## Vitis vinifera VIT_17s0000g03690 (Ribulose bisphosphate carboxylase small chain) [A5C718]

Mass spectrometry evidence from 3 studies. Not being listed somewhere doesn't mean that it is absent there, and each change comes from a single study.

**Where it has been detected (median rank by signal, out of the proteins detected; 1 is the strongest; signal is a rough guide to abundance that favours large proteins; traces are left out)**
- young leaf — #2 of 2400 (1 study)
- young leaf (Vitis vinifera with Grapevine red blotch virus) — #2 of 2400 (1 study)
- leaf (Vitis vinifera with Grapevine red blotch virus) — #7 of 3000 (1 study)
- leaf — #7 of 2900 (1 study)
- leaf petiole (Vitis vinifera with Grapevine red blotch virus) — #41 of 4000 (1 study)
- leaf petiole — #50 of 3900 (1 study)
- berry mesocarp — #57 of 1400 (1 study)
- berry skin (Vitis vinifera with Vitis berlandieri with Vitis riparia) — #94 of 1000 (1 study)
- berry skin — #140 of 1000 (1 study)
- berry skin (Vitis vinifera with Vitis labrusca) — #370 of 820 (1 study)

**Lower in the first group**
- berry mesocarp of Niagara Rosada grapevine | veraison vs pre-veraison | 2.4-fold (n=3)
- berry mesocarp of Niagara Rosada grapevine | post-veraison vs pre-veraison | 11-fold (n=3)
- berry mesocarp of Niagara Rosada grapevine | post-veraison vs veraison | 4.5-fold (n=3)